Uncharacterized protein (CASP9) in Gallus gallus

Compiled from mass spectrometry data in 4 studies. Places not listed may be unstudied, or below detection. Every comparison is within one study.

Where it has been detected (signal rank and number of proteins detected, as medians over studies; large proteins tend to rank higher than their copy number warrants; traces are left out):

liver — rank 2300 of 5300 (1 study)
brain — rank 4000 of 6300 (1 study)

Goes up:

day 15 vs day 1 of chondrogenic culture, in chondrogenic micromass cultures from chicken embryonic limb bud chondroprogenitor cells: 1.9x (n=3)
day 6 vs day 1 of chondrogenic culture, in chondrogenic micromass cultures from chicken embryonic limb bud chondroprogenitor cells: 1.8x (n=3)

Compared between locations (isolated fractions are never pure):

migrasomes (collagen) vs cell body, in Gallus gallus embryo cells: 1.5x lower (n=3)
migrasomes (trypsin) vs cell body, in Gallus gallus embryo cells: 1.8x lower (n=2)